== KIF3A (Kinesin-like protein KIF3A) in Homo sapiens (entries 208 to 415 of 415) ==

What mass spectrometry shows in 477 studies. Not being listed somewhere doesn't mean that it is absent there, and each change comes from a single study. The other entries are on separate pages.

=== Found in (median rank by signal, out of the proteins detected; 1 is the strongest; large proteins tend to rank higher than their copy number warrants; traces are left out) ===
• T-ALL cells  no. 3900 of 7500 (1 study)
• KCNR cells  no. 4200 of 8700 (1 study)
• HEK293 Flp-In cells  no. 4200 of 8400 (1 study)
• dental pulp stem cells  no. 3000 of 4400 (1 study)
• SW620 cells  no. 3800 of 6800 (3 studies, 3600 to 4700)
• KM12SM cells  no. 3700 of 6700 (1 study)
• A549-ACE2 cells  no. 3600 of 6300 (1 study)
• MDA-MB-468 cells  no. 4300 of 8800 (2 studies, 4200 to 4300)
• HCT116 cells  no. 3900 of 7300 (12 studies, middle half 3400 to 4300)
• HEK293A cells  no. 3000 of 4400 (1 study)
• pancreas  no. 3400 of 5500 (2 studies, 2500 to 4300)
• colon cancer cells  no. 3600 of 6100 (1 study)
• hTERT RPE-1 cells  no. 4100 of 7800 (2 studies, 3200 to 5000)
• NCI-H1568 cells  no. 3900 of 7200 (1 study)
• dermal lymphatic endothelial cells  no. 3200 of 4600 (1 study)
• placenta barrier model  no. 3900 of 7000 (1 study)
• MCF-7 cells  no. 4000 of 7300 (12 studies, middle half 3800 to 4400)
• retinal pigment epithelium  no. 3900 of 7100 (1 study)
• bone marrow mesenchymal stromal cells  no. 3600 of 5800 (1 study)
• 1321N1 cells  no. 4800 of 11000 (1 study)
• mesenchymal stem cells  no. 3700 of 6300 (1 study)
• A549-hACE2 cells (Homo sapiens with Severe acute respiratory syndrome coronavirus 2)  no. 3800 of 6700 (1 study)
• SUM159PT cells  no. 3900 of 6800 (2 studies, 3700 to 4000)
• 293T cells  no. 4100 of 7600 (1 study)
• 22Rv1 cells  no. 3700 of 6300 (4 studies, 3100 to 4600)
• iPSC-derived endothelial cells  no. 3900 of 6700 (1 study)
• A549-hACE2 cells  no. 3900 of 6700 (1 study)
• A549 cells (Homo sapiens with Influenza A virus)  no. 4400 of 8800 (2 studies, 4200 to 4700)
• hESC-derived organoids  no. 4000 of 7200 (1 study)
• BT-474 cells  no. 4200 of 8000 (2 studies, 3800 to 4700)
• stem cell-derived cerebral organoids  no. 3500 of 5600 (1 study)
• keratinocytes  no. 3300 of 4900 (1 study)
• T-REx-293 cells  no. 4500 of 8900 (1 study)
• 293T cells (Homo sapiens with Severe acute respiratory syndrome coronavirus 2)  no. 4100 of 7600 (1 study)
• colorectal cancer organoids  no. 3800 of 6300 (2 studies, 3800 to 3900)
• adrenal gland  no. 4000 of 6900 (2 studies, 3600 to 4400)
• K562 cells  no. 4200 of 7600 (8 studies, middle half 3900 to 4400)
• A673 cells  no. 3700 of 5900 (2 studies, 3200 to 4300)
• lung  no. 4500 of 8800 (3 studies, 2200 to 5200)
• KM12C cells  no. 4000 of 6800 (1 study)
• LX-2 cells  no. 4200 of 7300 (2 studies, 3700 to 4600)
• HT-29 cells  no. 4400 of 8300 (4 studies, 2200 to 4900)
• Calu-3 cells  no. 4200 of 7400 (2 studies, 4000 to 4400)
• HCCLM3 cells  no. 3700 of 5800 (1 study)
• patient-derived tumoroids  no. 4000 of 6600 (1 study)
• synovial fibroblasts  no. 3800 of 6000 (1 study)
• iPSC-derived myoblasts  no. 3700 of 5700 (1 study)
• bronchial epithelial cells  no. 3600 of 5500 (1 study)
• pluripotent stem cells  no. 3700 of 5600 (1 study)
• MAST109 cells  no. 4600 of 8700 (1 study)
• differentiated neural progenitor cells  no. 3800 of 5900 (1 study)
• hepatic stellate cells  no. 4000 of 6400 (1 study)
• metastatic pancreatic ductal adenocarcinoma tumor  no. 4100 of 7000 (1 study)
• HaCaT cells  no. 4500 of 8400 (3 studies, 1700 to 4600)
• DLD-1 cells  no. 4800 of 9300 (2 studies, 4700 to 4900)
• HEK293T cells (Homo sapiens with Severe acute respiratory syndrome coronavirus 2)  no. 3600 of 5200 (1 study)
• SK-MEL-147 cells  no. 4400 of 8000 (1 study)
• low-grade serous ovarian carcinoma cell lines  no. 3700 of 5500 (1 study)
• Mast97 cells  no. 4700 of 8700 (1 study)
• 2-cell embryo  no. 3900 of 6100 (1 study)
• ovarian clear cell carcinoma cells  no. 3900 of 6100 (1 study)
• HPAC cells  no. 3900 of 6100 (1 study)
• LNCaP cells  no. 4000 of 6300 (3 studies, 3100 to 4700)
• TIG-3 cells  no. 4100 of 6700 (1 study)
• OV81.2 cells  no. 4300 of 7200 (1 study)
• JJN-3 cells  no. 4700 of 8400 (1 study)
• SK-MEL-2 cells  no. 4100 of 6600 (1 study)
• iPSC-derived cardiomyocytes  no. 4100 of 6500 (3 studies, 2800 to 6100)
• PC-3 cells  no. 4400 of 7200 (6 studies, 2600 to 4800)
• dermal fibroblasts  no. 4000 of 5900 (3 studies, 3700 to 5400)
• MelJuSo cells  no. 4200 of 6700 (1 study)
• HepG2 cells  no. 4700 of 8200 (7 studies, 3000 to 5600)
• articular chondrocytes  no. 4400 of 7200 (1 study)
• peripheral blood mononuclear cells  no. 4100 of 5900 (1 study)
• HUVEC  no. 4300 of 6500 (3 studies, 4200 to 4300)
• induced pluripotent stem cells  no. 4700 of 7800 (9 studies, middle half 3900 to 5100)
• MFM223 and MDA-MB-231 cells  no. 4400 of 6900 (1 study)
• Huh7 cells  no. 4800 of 8200 (5 studies, 4500 to 5700)
• SEM cells  no. 4800 of 8100 (1 study)
• HT-1080 cells  no. 5000 of 8500 (2 studies)
• Huh7 cells (Homo sapiens with MERS coronavirus)  no. 4500 of 6900 (1 study)
• BJ-5ta cells  no. 4400 of 6400 (1 study)
• prostate cancer cells  no. 5400 of 9600 (1 study)
• LPS141 cells  no. 4500 of 6600 (1 study)
• Huh7 cells (Homo sapiens with Severe acute respiratory syndrome coronavirus 2)  no. 4900 of 7600 (1 study)
• iPSC-derived cardiac cells  no. 4600 of 6800 (1 study)
• U937 cells  no. 4500 of 6400 (1 study)
• GP2d cells  no. 4600 of 6700 (1 study)
• kidney tubulointerstitium  no. 4700 of 6800 (1 study)
• lentoid bodies  no. 5300 of 8700 (1 study)
• breast tumor  no. 4700 of 6700 (1 study)
• KYSE-270 cells  no. 5200 of 8300 (1 study)
• H441 cells  no. 5200 of 7600 (1 study)
• blood outgrowth endothelial cells  no. 5400 of 8300 (1 study)
• cholangiocytes  no. 5200 of 7500 (1 study)
• SU.86.86 cells  no. 5500 of 7900 (1 study)
• liver endothelial cells  no. 5700 of 8400 (1 study)
• lung endothelial cells  no. 5800 of 8500 (1 study)
• cardiac endothelial cells  no. 5800 of 8400 (1 study)
• endothelial colony forming cells  no. 5800 of 8300 (1 study)
• brain endothelial cells  no. 5900 of 8500 (1 study)

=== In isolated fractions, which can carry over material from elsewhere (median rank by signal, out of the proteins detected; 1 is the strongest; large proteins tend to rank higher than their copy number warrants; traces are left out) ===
• ARPE-19 cells, extracellular vesicles  no. 260 of 1700 (1 study)
• iPSC-derived motor neurons, synaptosomes  no. 870 of 3300 (1 study)
• angular gyrus, Sarkosyl-soluble fraction  no. 1000 of 4000 (1 study)
• angular gyrus, sarkosyl-insoluble fraction  no. 1600 of 7500 (1 study)
• cerebral cortex, synaptoneurosomes  no. 1500 of 5400 (1 study)
• spinal cord, synaptoneurosomes  no. 1600 of 5500 (1 study)
• fibroblasts, cytosol  no. 1800 of 6100 (1 study)

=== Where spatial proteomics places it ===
• proteasome  U2OS cells
• centrosome  HEK293 cells
• cytosol  HEK293 cells
• nucleus (UniProt gives cytoplasm and cytoskeleton)  CFBE41o- cells

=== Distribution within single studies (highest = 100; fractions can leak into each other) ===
• HCC38 cells 100, HCC1419 cells 83, T47D cells 83, MDA-MB-157 cells 79, down to CAL-51 cells 53
• SUM185PE cells 100, MDA-MB-468 cells 43, HCC1937 cells 39, MDA-MB-231 cells 38, down to HCC2157 cells 21
• SK-MEL-3 cells 100, SK-MEL-1 cells 64, SH-4 cells 46, A375 cells 41, down to RPMI-7951 cells 23
• HPB-ALL cells 100, Jurkat cells 88, MOLT-3 cells 80, MOLT-14 cells 62, down to Kasumi-10 cells 19
• COR-L24 cells 100, TT cells 58, SU.86.86 cells 9, KYSE-270 cells 9
• SNU-182 cells 100, HLE cells 99, HLF cells 99, PH5CH hepatocytes 80, down to Hep3B cells 24
• BLM cells 100, NCI-H1975 cells 98, NCI-H2030 cells 97, A431 cells 75, down to K562 cells 30
• PANC-1 cells 100, SW1990 cells 44, AsPC-1 cells 44, Panc 10.05 cells 42, down to HPAC cells 27
• GAMG cells 100, HEK293 cells 65, Jurkat cells 65, U2OS cells 59, down to HepG2 cells 7
• PH5CH-LTm cells 100, PH5CM-LTb1 cells 97, SNU-182 cells 92, HLE cells 92, down to Hep3B cells 23
• K562 cells 100, MOLM-16 cells 75, NOMO-1 cells 35

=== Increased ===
• doxycycline-induced EWSR1-FLI1 knockdown vs untreated [human A673 Ewing sarcoma cells with doxycycline-inducible EWSR1-FLI1 shRNA]: 1.9x (n=3)
• adrenocortical tumour vs normal adrenal tissue [adrenal gland tissue from children]: 1.6x (n=32)
• triple-negative breast tumor vs matched adjacent non-tumor tissue [surgically resected breast tissue from patients with triple-negative breast cancer]: 1.7x (n=9)
• SARS-CoV-2 infection vs mock, both vehicle-treated [primary normal human bronchial epithelial cells (NHBE) grown in culture]: 1.5x (n=6)
• day 70 vs day 0 of differentiation [human cerebral organoids derived from stem cells]: 1.6x (n=4)
• day 120 vs day 0 of differentiation [human cerebral organoids derived from stem cells]: 1.7x (n=4)
• cortical organoids (IDMA medium) vs undifferentiated iPSCs [10-week cortical organoids differentiated from human induced pluripotent stem cells vs human induced pluripotent stem cells (UCLiOO017-A-1 line)]: 4.1x (n=3)
• cortical organoids (BrainPhys medium) vs undifferentiated iPSCs [10-week cortical organoids differentiated from human induced pluripotent stem cells vs human induced pluripotent stem cells (UCLiOO017-A-1 line)]: 4.2x (n=3)
• 14 days of differentiation (PBS) vs undifferentiated [human neural stem cells differentiated in culture for 14 days vs human neural stem cells in culture]: 1.9x (n=3)
• doxycycline-induced EWSR1-FLI1 knockdown vs untreated [human EW-7 Ewing sarcoma cells with doxycycline-inducible EWSR1-FLI1 shRNA]: 1.7x (n=3)
• 5 µM FRB44 vs untreated [patient-derived GNS166 glioma stem cells cultured as adherent neural stem cell cultures]: 2x (n=4)
• 5 µM FRB56 vs untreated [patient-derived GNS166 glioma stem cells cultured as adherent neural stem cell cultures]: 2.1x (n=4)
• TGFB1 (10 ng/mL, 48 h) vs untreated [human HCCLM3 hepatocellular carcinoma cells]: 1.6x (n=3)
• miR-34a vs negative control siRNA [human HEK293T cells]: 1.3x (n=5)
• abasic-modified miR-34a vs negative control siRNA [human HEK293T cells]: 1.4x (n=5)
• 14 days on 3D PDMS scaffolds vs day 0 [CD34-positive hematopoietic stem cells from mobilized peripheral blood of healthy donors, expanded in vitro]: 1.6x (n=4)
• ionizing radiation-induced senescence vs proliferating cells [human hTERT RPE-1 retinal pigment epithelial cells]: 1.6x (n=4)
• Ngn2-induced neurons (18 days) vs hiPSCs [human hiPSC-derived Ngn2-induced neurons vs human hiPSCs]: 15x (n=2)
• day 8 vs day 0 of neuronal differentiation [H9 human embryonic stem cells differentiating into induced neurons by NGN2 induction]: 1.4x (n=2)
• day 10 vs day 0 of neuronal differentiation [H9 human embryonic stem cells differentiating into induced neurons by NGN2 induction]: 1.5x (n=2)
• day 12 vs day 0 of neuronal differentiation [H9 human embryonic stem cells differentiating into induced neurons by NGN2 induction]: 1.6x (n=2)
• 9 days of differentiation vs undifferentiated iPSCs [human iPSC-derived NGN2-induced glial-free excitatory neurons (igNeurons) differentiated from iPSCs]: 4.9x (n=3)
• day 40 neurons vs undifferentiated iPSCs [human iPSC-derived NGN2-induced glial-free excitatory neurons (igNeurons) differentiated from iPSCs]: 10x (n=3)
• day 7 of neuronal induction vs undifferentiated iPSCs [human iPSC-derived cells carrying doxycycline-inducible NGN2, cultured feeder-free]: 5.6x (n=3)
• day 14 of neuronal induction vs undifferentiated iPSCs [human iPSC-derived cells carrying doxycycline-inducible NGN2, cultured feeder-free]: 6.4x (n=3)
• day 7 of neuronal differentiation vs undifferentiated iPSCs [human KOLF2.1J iPSCs differentiated into neurons in culture]: 2x (n=5)
• day 10 of neuronal differentiation vs undifferentiated iPSCs [human KOLF2.1J iPSCs differentiated into neurons in culture]: 2.9x (n=5)
• day 14 of neuronal differentiation vs undifferentiated iPSCs [human KOLF2.1J iPSCs differentiated into neurons in culture]: 3.8x (n=5)
• day 21 of neuronal differentiation vs undifferentiated iPSCs [human KOLF2.1J iPSCs differentiated into neurons in culture]: 4.6x (n=5)
• day 28 of neuronal differentiation vs undifferentiated iPSCs [human KOLF2.1J iPSCs differentiated into neurons in culture]: 4.5x (n=5)
• day 5 vs day 0 of doxycycline-induced NGN3 differentiation [human NGN3-inducible iPSC-derived neurons (NGN3m line) differentiated in culture]: 1.9x (n=3)
• day 4 of differentiation vs day 0 iPSCs [human Ff-I01 iPSCs differentiated into hepatocyte-like cells in 2D culture]: 1.6x (n=2)
• day 15 of differentiation vs day 0, wild type [human LUHMES cells differentiated towards neurons in culture]: 3.4x (n=3)
• STARD7 shRNA knockdown vs control shRNA [human MCF7 breast cancer cells]: 1.6x (n=3)
• NEDD4 siRNA knockdown vs control siRNA [human MDA-MB-231 breast cancer cells]: 1.4x (n=3)
• day 18 vs day 0 of neuronal induction, 2D culture [human ReNcell neural stem cells differentiated into neurons]: 1.4x (n=2)
• day 18 vs day 0 of neuronal induction, 3D culture [human ReNcell neural stem cells differentiated into neurons]: 1.3x (n=2)
• palbociclib alone (enlarged) vs palbociclib plus Torin1 for 6 days [human RPE1 cells arrested in G1 with palbociclib]: 1.3x (n=3)
• differentiated vs undifferentiated, wild type [human SH-SY5Y neuroblastoma cells]: 2.1x (n=3)
• retinoic acid then retinoic acid plus TPA in 10% FBS for 6 days vs undifferentiated [human SH-SY5Y neuroblastoma cells]: 1.9x (n=3)
• 2% DMSO vs N2B27 medium without DMSO [human naive pluripotent stem cells differentiated in 2D culture toward trophectoderm]: 1.5x
• DON plus prostratin vs untreated [human U1 promonocytic cells latently infected with HIV-1]: 1.3x (n=3)

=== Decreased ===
• thalidomide-degrader-resistant vs parental [human A1847 ovarian cancer cells]: 1.5x (n=4)
• DZNep vs vehicle, SARS-CoV-2 infected [primary normal human bronchial epithelial cells (NHBE) grown in culture]: 1.6x (n=6)
• STM METTL3 inhibitor vs DMSO [cultured human cells]: 1.3x (n=4)
• MRPS27 knockout vs wild type [human HEK293 cells]: 1.8x (n=4)
• simvastatin (25 µM, 48 h) vs vehicle control [human HepG2 cells]: quantified only in control (n=3, technical repeats)
• day 60 vs day 5 of maturation, wild type [human iPSC-derived cardiomyocytes]: 2.1x (n=3)
• day 13 of differentiation vs day 0 iPSCs [human Ff-I01 iPSCs differentiated into hepatocyte-like cells in 2D culture]: 1.5x (n=3)
• day 17 of differentiation vs day 0 iPSCs [human Ff-I01 iPSCs differentiated into hepatocyte-like cells in 2D culture]: 2.1x (n=2)
• day 21 of differentiation vs day 0 iPSCs [human Ff-I01 iPSCs differentiated into hepatocyte-like cells in 2D culture]: 1.7x (n=3)
• 500 nM brequinar (7 days) vs DMSO [human PaTu-8902 pancreatic cancer cells]: 1.6x (n=3)
• 5 uM brequinar (7 days) vs DMSO [human PaTu-8902 pancreatic cancer cells]: 1.8x (n=3)
• 5 uM brequinar (24 h) vs DMSO [human PaTu-8988T pancreatic cancer cells]: 1.4x (n=3)
• fragile X syndrome vs control [neurons differentiated from human pluripotent stem cells]: 2x (n=4)
• SW620 vs SW480 cells [human SW620 colorectal adenocarcinoma cells vs human SW480 colorectal adenocarcinoma cells]: 1.3x (n=3)
• reconditioning with whole blood vs decellularized [tissue-engineered human veins]: 1.5x (n=15)

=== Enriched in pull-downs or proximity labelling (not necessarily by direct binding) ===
• FLAG-TurboID-UPF1 vs FLAG-TurboID alone, in wild-type cells [streptavidin pull-downs of biotinylated proteins from human Flp-In T-REx 293 cells expressing FLAG-TurboID constructs]: quantified only in UPF1 WT (n=3)
• FLAG-TurboID-UPF1 vs FLAG-TurboID alone, in SMG7 knockout cells with SMG5 knockdown [streptavidin pull-downs of biotinylated proteins from human Flp-In T-REx 293 cells expressing FLAG-TurboID constructs]: quantified only in UPF1 KO+SMG5 KD (n=3)
• TurboID-RNF10 (24 h) pull-down vs TurboID-eGFP (6 h induction) pull-down [streptavidin pull-downs of biotinylated proteins from human HEK293 Flp-In cells expressing TurboID-RNF10 vs streptavidin pull-downs of biotinylated proteins from human HEK293 Flp-In cells expressing TurboID-eGFP]: 3.6x (n=3)

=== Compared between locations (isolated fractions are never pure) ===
• nucleus vs cytosol, resting cells [Homo sapiens CD4+ T cells]: 4.4x lower (n=3)
• membrane/organelle fraction vs cytosol, resting cells [Homo sapiens CD4+ T cells]: 3.1x lower (n=3)
• FOXJ1-positive vs FOXJ1-negative epithelium [laser-microdissected epithelial cells from human fallopian tube lesions and high-grade serous carcinoma]: 2x higher (n=25)
• nuclear fraction vs cytoplasmic fraction [Homo sapiens HEK293F cells]: quantified only in cytoplasm input (n=4)
• microsomes vs cell lysate [human HEK293T cells expressing cleavable epitope-tagged SEC61b]: 1.3x lower (n=3)
• HepG2 cells vs PH5CH hepatocytes [Homo sapiens]: 2.7x lower (n=3)
• neurites vs somata, wild-type ZNF804A [Homo sapiens iPSC-derived cortical neurons]: 3.3x higher (n=5)
• MoVes vs small EVs [extracellular vesicles from human MDA-MB-231 breast cancer cells]: 2x lower (n=3)
• nucleus vs cytosol [human neural stem cells]: 1.8x lower (n=4)
• hSYN1::dTomato+ neurons vs SOX2::EGFP+ progenitors at day 40 [Homo sapiens]: 1.4x higher (n=3)
• hSYN1::dTomato+ neurons vs SOX2::EGFP+ progenitors at day 60 [Homo sapiens]: 1.9x higher (n=3)
• hSYN1::dTomato+ neurons vs SOX2::EGFP+ progenitors at day 90 [Homo sapiens]: 1.3x higher (n=3)
• islets vs exocrine tissue, non-pregnant [Homo sapiens]: 2.2x higher (n=6)
• RKO cells vs iPSCs [Homo sapiens]: 1.6x higher (n=3)

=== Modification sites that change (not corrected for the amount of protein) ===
• S687 phosphorylation (Q9Y496): 10% serum (10 min) vs untreated [human DLD-1 cells]: 3.3x higher (n=4)
• S687 phosphorylation (Q9Y496): 10% serum (10 min) vs untreated [human HaCaT cells]: 2.3x higher (n=4)
• S687 phosphorylation (Q9Y496): 10% serum (10 min) vs untreated [human MIA PaCa-2 cells]: 1.8x higher (n=4)
• S687 phosphorylation (Q9Y496): 10% serum (10 min) vs untreated [human ML-1 cells]: 2.7x higher (n=4)
• S687 phosphorylation (Q9Y496): cisplatin for 24 h vs untreated, V5 control cells [human OVCAR5 ovarian cancer cells]: 2.9x lower (n=4)
• S687 phosphorylation (Q9Y496): cisplatin for 24 h vs untreated, V5-CT45 cells [human OVCAR5 ovarian cancer cells]: 3.2x lower (n=4)
• S687 phosphorylation (Q9Y496): vvDD-IL2 vaccinia virus infection vs mock [human PANC-1 pancreatic carcinoma cells]: 1.4x lower (n=4)
• S687 phosphorylation (Q9Y496): USP7 inhibitor (2 h) vs untreated [human retinal pigment epithelial cells]: 1.5x higher (n=3)
• S687 phosphorylation (Q9Y496): USP7 inhibitor (4 h) vs untreated [human retinal pigment epithelial cells]: 1.7x higher (n=2)
• S687 phosphorylation (Q9Y496): okadaic acid vs untreated [human retinal pigment epithelial cells]: 1.5x higher (n=3)
• S687 phosphorylation (Q9Y496): additional 10% serum (10 min) vs untreated [human SU-DHL-4 cells]: 3x lower (n=4)